MRPL20 (39S ribosomal protein L20, mitochondrial isoform 1), Sus scrofa [A0A286ZU56]

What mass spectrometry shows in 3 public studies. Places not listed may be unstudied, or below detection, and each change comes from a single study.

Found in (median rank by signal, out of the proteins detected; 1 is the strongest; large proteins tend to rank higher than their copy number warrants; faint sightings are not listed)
- cecum  #1200 of 3500 (1 study)
- proximal colon  #1400 of 3500 (1 study)
- anterior pituitary cells  #3200 of 6400 (1 study)
- pancreatic ductal organoids  #4600 of 8300 (1 study)